== ACADM, Medium-chain specific acyl-CoA dehydrogenase, mitochondrial, Equus caballus [A0A3Q2H5D7] ==

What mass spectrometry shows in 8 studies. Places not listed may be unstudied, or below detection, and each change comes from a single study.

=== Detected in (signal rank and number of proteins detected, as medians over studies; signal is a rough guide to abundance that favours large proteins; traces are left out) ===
* left ventricle  #64 of 3600 (2 studies, 59 to 69)
* right ventricle  #73 of 4600 (1 study)
* right atrium  #89 of 3900 (2 studies, 84 to 94)
* left atrium  #84 of 3100 (3 studies, 69 to 96)
* yolk sac fluid  #120 of 660 (1 study)
* superficial digital flexor tendon  #760 of 4600 (1 study)
* common digital extensor tendon  #780 of 3800 (1 study)
* deep digital flexor tendon  #800 of 3900 (1 study)
* endometrium  #800 of 2000 (1 study)
* myofibroblasts  #1300 of 3200 (1 study)
* articular cartilage  #2000 of 3000 (1 study)